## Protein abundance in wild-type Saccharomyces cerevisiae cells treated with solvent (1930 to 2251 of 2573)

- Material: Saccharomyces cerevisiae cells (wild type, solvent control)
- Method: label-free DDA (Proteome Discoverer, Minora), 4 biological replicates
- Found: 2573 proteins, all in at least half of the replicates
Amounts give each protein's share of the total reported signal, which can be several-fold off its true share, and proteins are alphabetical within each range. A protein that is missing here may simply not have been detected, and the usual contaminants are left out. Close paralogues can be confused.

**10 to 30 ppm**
Phosphoribosylglycinamide formyltransferase (ADE8); Protein AFG1 (AFG1); Serine/threonine-protein kinase AKL1 (AKL1); Palmitoyltransferase AKR1 (AKR1); Lysophospholipid acyltransferase (ALE1); Chitobiosyldiphosphodolichol beta-mannosyltransferase (ALG1); AP-2 complex subunit mu (APM4); Ornithine carbamoyltransferase (ARG3); Acetylornithine aminotransferase, mitochondrial (ARG8); Inositol polyphosphate multikinase (ARG82).
Actin-related protein 7 (ARP7); Activator of SKN7 protein 10 (ASK10); Autophagy-related protein 18 (ATG18); Autophagy-related protein 20 (ATG20); GTPase-activating protein BEM2/IPL2 (BEM2); GTPase-GDP dissociation stimulator BEM4 (BEM4); Bud site selection protein 6 (BUD6); 5-demethoxyubiquinone hydroxylase, mitochondrial (CAT5); Cytochrome B translational activator CBS2 (CBS2); Thymidylate synthase (CDC21).
Phosphatidylethanolamine N-methyltransferase (CHO2); Cell wall mannoprotein CIS3 (CIS3); mRNA cleavage and polyadenylation factor CLP1 (CLP1); Calcineurin subunit B (CNB1); Conserved oligomeric Golgi complex subunit 4 (COG4); 4-hydroxybenzoate polyprenyltransferase, mitochondrial (COQ2); Ubiquinone biosynthesis protein COQ9, mitochondrial (COQ9); Vacuolar zinc transporter COT1 (COT1); Cytochrome c oxidase assembly protein COX11, mitochondrial (COX11); Protein CASP (COY1).
Cholinephosphotransferase 1 (CPT1); Holocytochrome-c synthase (CYC3); Damage response protein 1 (DAP1); Cell cycle protein kinase DBF2 (DBF2); Mitochondrial dicarboxylate transporter (DIC1); Dimethyladenosine transferase (DIM1); U3 small nucleolar RNA-associated protein 12 (DIP2); Diacylglycerol pyrophosphate phosphatase 1 (DPP1); ATP-dependent RNA helicase DRS1 (DRS1); Protein transport protein DSL1 (DSL1).
D-aminoacyl-tRNA deacylase (DTD1); DNA damage response protein kinase DUN1 (DUN1); 3-methyl-2-oxobutanoate hydroxymethyltransferase (ECM31); Protein-lysine N-methyltransferase EFM1 (EFM1); Protein-lysine N-methyltransferase EFM4 (EFM4); Protein EFR3 (EFR3); Elongator complex protein 4 (ELP4); Sodium/potassium exporting P-type ATPase 5 (ENA5); C-22 sterol desaturase ERG5 (ERG5); Lanosterol synthase ERG7 (ERG7).
Endoplasmic oxidoreductin-1 (ERO1); Enhancer of translation termination 1 (ETT1); Cytosine deaminase (FCY1); Flavin carrier protein 2 (FLC2); ATP synthase assembly factor FMC1, mitochondrial (FMC1); Riboflavin kinase (FMN1); Flippase kinase 1 (FPK1); GID complex subunit 9 (FYV10); GPI transamidase component GAB1 (GAB1); Galactose transporter (GAL2).
General amino-acid permease GAP1 (GAP1); tRNA (adenine(58)-N(1))-methyltransferase non-catalytic subunit TRM6 (GCD10); GPI transamidase component GPI17 (GPI17); Glutathione peroxidase-like peroxiredoxin 1 (GPX1); Glutaredoxin-1 (GRX1); Monothiol glutaredoxin-4 (GRX4); Glutathione transferase 3 (GTT3); E3 ubiquitin-protein ligase HEL2 (HEL2); Uroporphyrinogen decarboxylase (HEM12); 1-(5-phosphoribosyl)-5-[(5-phosphoribosylamino)methylideneamino] imidazole-4-carboxamide isomerase (HIS6).
Protein ILM1 (ILM1); Chromatin-remodeling ATPase INO80 (INO80); Serine/threonine-protein kinase KSP1 (KSP1); Zinc finger protein LEE1 (LEE1); Endoplasmic reticulum junction formation protein lunapark (LNP1); LAS seventeen-binding protein 5 (LSB5); LSM1-LSM7 complex subunit LSM1 (LSM1); LSM complex subunit LSM2 (LSM2); Inner membrane mitoribosome receptor MBA1, mitochondrial (MBA1); DNA replication licensing factor MCM6 (MCM6).
Serine/threonine-protein kinase MEC1 (MEC1); Protein MEH1 (MEH1); Mitochondrial intermembrane space cysteine motif-containing protein MIX17 (MIX17); Ubiquitin-conjugating enzyme variant MMS2 (MMS2); Nuclear import protein MOG1 (MOG1); Mitochondrial pyruvate carrier 1 (MPC1); Small ribosomal subunit protein uS14m (MRP2); Large ribosomal subunit protein uL15m (MRPL10); Large ribosomal subunit protein mL50 (MRPL13); Large ribosomal subunit protein uL13m (MRPL23).
Large ribosomal subunit protein uL30m (MRPL33); Large ribosomal subunit protein uL5m (MRPL7); Small ribosomal subunit protein uS11m (MRPS18); Small ribosomal subunit protein uS8m (MRPS8); MIOREX complex component 12 (MRX12); MIOREX complex component 3 (MRX3); Aspartate--tRNA ligase, mitochondrial (MSD1); Methionine--tRNA ligase, mitochondrial (MSM1); Protein MSS2, mitochondrial (MSS2); Leucine--tRNA ligase, mitochondrial (NAM2).
Nicotinamide/nicotinic acid mononucleotide adenylyltransferase 1 (NMA1); Ribosome biogenesis protein NOP53 (NOP53); Nucleolar protein 6 (NOP6); Nucleoporin NUP100/NSP100 (NUP100); Initiation-specific alpha-1,6-mannosyltransferase (OCH1); Dolichyl-diphosphooligosaccharide--protein glycosyltransferase subunit OST2 (OST2); Mitochondrial import inner membrane translocase subunit TIM14 (PAM18); Uncharacterized oxidoreductase YNL181W (PBR1); MAP kinase kinase PBS2 (PBS2); 3',5'-cyclic-nucleotide phosphodiesterase 2 (PDE2).
Vacuolar protein sorting/targeting protein VPS10 (PEP1); Peroxisomal membrane protein PEX14 (PEX14); Inorganic phosphate transporter PHO84 (PHO84); GSY2-interacting protein PIG2 (PIG2); Pre-rRNA-processing protein PNO1 (PNO1); Pentamidine resistance factor, mitochondrial (PNT1); Polyphosphatase (PPX1); Serine/threonine-protein phosphatase PP-Z1 (PPZ1); [Pyruvate dehydrogenase [acetyl-transferring]]-phosphatase 1, mitochondrial (PTC5); Membrane protein PTM1 (PTM1).
Tyrosine-protein phosphatase 1 (PTP1); Proline dehydrogenase, mitochondrial (PUT1); Flap endonuclease 1 (RAD27); Replication factor C subunit 5 (RFC5); RHO GTPase-activating protein RGD1 (RGD1); E3 ubiquitin-protein ligase listerin (RKR1); Ribosome biogenesis protein RLP24 (RLP24); ATP-dependent RNA helicase ROK1 (ROK1); DNA-directed RNA polymerases I, II, and III subunit RPABC1 (RPB5); DNA-directed RNA polymerases I, II, and III subunit RPABC3 (RPB8).
DNA-directed RNA polymerase III subunit RPC3 (RPC82); Large ribosomal subunit protein eL36A (RPL36A); Ribosomal RNA-processing protein 1 (RRP1); Exosome complex component RRP4 (RRP4); Exosome complex component RRP46 (RRP46); Outer spore wall protein RRT8 (RRT8); Chromatin structure-remodeling complex protein RSC58 (RSC58); Ras-related protein RSR1 (RSR1); Sorting assembly machinery 35 kDa subunit (SAM35); SIT4-associating protein SAP190 (SAP190).
DnaJ-related protein SCJ1 (SCJ1); Protein SCO2, mitochondrial (SCO2); Exocyst complex component SEC3 (SEC3); Translocation protein SEC66 (SEC66); Phosphoserine phosphatase (SER2); D-3-phosphoglycerate dehydrogenase 1 (SER3); Protein SGM1 (SGM1); Antiviral helicase SKI2 (SKI2); Serine/threonine-protein kinase SKY1 (SKY1); Small nuclear ribonucleoprotein Sm D1 (SMD1).
Pyridoxal 5'-phosphate synthase subunit SNZ1 (SNZ1); S-adenosylmethionine decarboxylase proenzyme (SPE2); Type 2A phosphatase-associated protein 42 (TAP42); Mitochondrial import inner membrane translocase subunit TIM21 (TIM21); Translation machinery-associated protein 64 (TMA64); Polyamine transporter 1 (TPO1); tRNA (guanosine(18)-2'-O)-methyltransferase (TRM3); 20S rRNA accumulation protein 4 (TSR4); E3 ubiquitin-protein ligase UBR1 (UBR1); Transcriptional regulatory protein UME1 (UME1).
U3 small nucleolar RNA-associated protein 6 (UTP6); Vacuolar protein sorting-associated protein 45 (VPS45); Vacuolar protein sorting-associated protein 53 (VPS53); Protein WHI3 (WHI3); Uncharacterized protein YER079W (YER079W); Ankyrin repeat-containing protein YGL242C (YGL242C); Uncharacterized membrane protein YGR026W (YGR026W); Uncharacterized protein YGR117C (YGR117C); Putative uncharacterized protein YHR045W (YHR045W); Protein transport protein YIF1 (YIF1).
Protein YIP4 (YIP4); Abasic site processing protein YMR114C (YMR114C); Uncharacterized protein YPR063C (YPR063C); RNA annealing protein YRA2 (YRA2); Subtilisin-like protease 3 (YSP3); Probable 26S proteasome subunit YTA6 (YTA6).

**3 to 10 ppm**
Glucan endo-1,3-beta-D-glucosidase 2 (ACF2); Assembly chaperone of RPL4 (ACL4); ADP-ribosylation factor GTPase-activating protein effector protein 2 (AGE2); General amino acid permease AGP1 (AGP1); Autophagy-related protein 23 (ATG23); Autophagy-related protein 34 (ATG34); Periplasmic acid trehalase ATH1 (ATH1); Mitochondrial inner membrane protease ATP23 (ATP23); Transcription factor AZF1 (AZF1); Geranylgeranyl transferase type-2 subunit alpha (BET4); Proteasome activator BLM10 (BLM10); Indoleamine 2,3-dioxygenase (BNA2); Transcription factor BYE1 (BYE1); Dephospho-CoA kinase CAB5 (CAB5); Regulatory protein CAT8 (CAT8); Serine/threonine-protein kinase CBK1 (CBK1); Cell division control protein 24 (CDC24); Cell division control protein 25 (CDC25).
Cell division control protein 31 (CDC31); Casein kinase II subunit beta (CKB1); Cytochrome c oxidase assembly factor 6 (COA6); Cytochrome c oxidase assembly protein COX14 (COX14); Cytochrome c oxidase assembly protein COX16, mitochondrial (COX16); DER1-like family member protein 1 (DFM1); Elongator complex protein 6 (ELP6); ER membrane protein complex subunit 4 (EMC4); Ribosome biogenesis protein ENP2 (ENP2); Dihydrofolate synthetase (FOL3); Transcriptional activator/repressor GIS1 (GIS1); Glycogenin-2 (GLG2); Glycerophosphocholine acyltransferase 1 (GPC1); Glycine--tRNA ligase 2 (GRS2); Glutamate--cysteine ligase (GSH1); Glucosidase 2 subunit beta (GTB1); Histone acetyltransferase type B subunit 2 (HAT2); Hypoxanthine-guanine phosphoribosyltransferase (HPT1).
ERAD-associated E3 ubiquitin-protein ligase component HRD3 (HRD3); High-affinity glucose transporter HXT2 (HXT2); Intermediate cleaving peptidase 55 (ICP55); Mitochondrial inner membrane protease subunit 2 (IMP2); Inositol monophosphatase 2 (INM2); Vacuolar protein sorting-associated protein IST1 (IST1); Intrastrand cross-link recognition protein (IXR1); Carboxylic acid transporter protein homolog (JEN1); Inositol hexakisphosphate kinase 1 (KCS1); Kelch repeat-containing protein 3 (KEL3); Phospholipid-transporting ATPase accessory subunit LEM3 (LEM3); Mitotic spindle checkpoint component MAD2 (MAD2); Mannitol dehydrogenase 2 (MAN2); Metacaspase-1 (MCA1); Ribosome-releasing factor 2, mitochondrial (MEF2); S-methyl-5'-thioadenosine phosphorylase (MEU1); DNA polymerase gamma (MIP1); ATP-dependent RNA helicase MRH4, mitochondrial (MRH4).
Large ribosomal subunit protein mL60 (MRPL31); Large ribosomal subunit protein bL31m (MRPL36); Large ribosomal subunit protein uL14m (MRPL38); Large ribosomal subunit protein mL43 (MRPL51); Large ribosomal subunit protein uL3m (MRPL9); Small ribosomal subunit protein uS12m (MRPS12); Lysine--tRNA ligase, mitochondrial (MSK1); Sorting nexin MVP1 (MVP1); RNA-binding protein NAB6 (NAB6); NPC intracellular sterol transporter 1-related protein 1 (NCR1); 20S-pre-rRNA D-site endonuclease NOB1 (NOB1); NAD-capped RNA hydrolase NPY1 (NPY1); Protein NRD1 (NRD1); Lysophospholipase NTE1 (NTE1); Nucleoporin NUP53 (NUP53); Nucleus-vacuole junction protein 1 (NVJ1); Mitochondrial 2-oxodicarboxylate carrier 2 (ODC2); Mitochondrial inner membrane protein OXA1 (OXA1).
NADPH dehydrogenase 3 (OYE3); Protein PET100, mitochondrial (PET100); Protein PET54 (PET54); Processing of GAS1 and ALP protein 2 (PGA2); Plasma membrane-associated coenzyme Q6 reductase PGA3 (PGA3); RNA-binding protein PIN4 (PIN4); Nucleoporin POM34 (POM34); Serine/threonine-protein phosphatase PP2A-1 catalytic subunit (PPH21); Serine/threonine-protein kinase PSK1 (PSK1); Ras-like protein 1 (RAS1); Serine/threonine-protein kinase RIO2 (RIO2); Glucosidase 2 subunit alpha (ROT2); DNA-directed RNA polymerases I, II, and III subunit RPABC4 (RPC10); DNA-directed RNA polymerase III subunit RPC4 (RPC53); Large ribosomal subunit protein eL31B (RPL31B); Serine/threonine-protein phosphatase 2A activator 1 (RRD1); Ribosomal RNA-processing protein 15 (RRP15); Exosome complex component RRP42 (RRP42).
Chromatin structure-remodeling complex subunit RSC2 (RSC2); Chromatin structure-remodeling complex subunit RSC4 (RSC4); Small ribosomal subunit protein bS18m (RSM18); Small ribosomal subunit protein mS35 (RSM24); Small ribosomal subunit protein mS33 (RSM27); Histone chaperone RTT106 (RTT106); Ceramide very long chain fatty acid hydroxylase SCS7 (SCS7); Glycerol-3-phosphate O-acyltransferase 1 (SCT1); Exocyst complex component SEC15 (SEC15); Integral membrane protein SED5 (SED5); Asparagine--tRNA ligase, mitochondrial (SLM5); Structural maintenance of chromosomes protein 2 (SMC2); tRNA-dihydrouridine(20) synthase [NAD(P)+] (SMM1); Sorting nexin-41 (SNX41); Protein SOK1 (SOK1); Spermine synthase SPE4 (SPE4); Inner nuclear membrane protein SRC1 (SRC1); Ribosome-associated molecular chaperone SSB2 (SSB2).
Ribosome biogenesis protein SSF1 (SSF1); Mitochondrial chaperone TCM62 (TCM62); Mitochondrial import inner membrane translocase subunit TIM22 (TIM22); tRNA (uracil(54)-C(5))-methyltransferase (TRM2); Trafficking protein particle complex subunit 31 (TRS31); Ribonuclease Z (TRZ1); Golgi apparatus membrane protein TVP23 (TVP23); Golgi apparatus membrane protein TVP38 (TVP38); Transposon Ty1-PR1 Gag-Pol polyprotein (TY1B-PR1); U3 small nucleolar RNA-associated protein 21 (UTP21); U3 small nucleolar RNA-associated protein 25 (UTP25); Vacuolar ATPase assembly protein VMA22 (VMA22); V-type proton ATPase subunit F (VMA7); Vacuolar protein-sorting-associated protein 25 (VPS25); Vacuolar protein sorting-associated protein 33 (VPS33); Vacuolar protein sorting-associated protein 75 (VPS75); Protein AF-9 homolog (YAF9); Clathrin coat assembly protein AP180B (YAP1802).
Deoxyribonuclease Tat-D (YBL055C); Uncharacterized protein YBR225W (YBR225W); Uncharacterized protein YBR255C-A (YBR255C-A); Casein kinase I homolog 3 (YCK3); Uncharacterized mitochondrial outer membrane protein YDR381C-A (YDR381C-A); Uncharacterized protein YFR016C (YFR016C); Uncharacterized protein YGL159W (YGL159W); Uncharacterized protein YGR017W (YGR017W); Probable transcriptional regulatory protein HAH1 (YGR021W); Uncharacterized protein YHR033W (YHR033W); Uncharacterized protein YHR202W (YHR202W); Uncharacterized oxidoreductase YIR035C (YIR035C); Uncharacterized protein YML079W (YML079W); Putative cystathionine gamma-synthase YML082W (YML082W); Uncharacterized protein YMR209C (YMR209C); Protein OS-9 homolog (YOS9); Dilute domain-containing protein YPR089W (YPR089W); GTP-binding protein YPT31/YPT8 (YPT31).
GTP-binding protein YPT53 (YPT53); Ribosome biogenesis protein YTM1 (YTM1).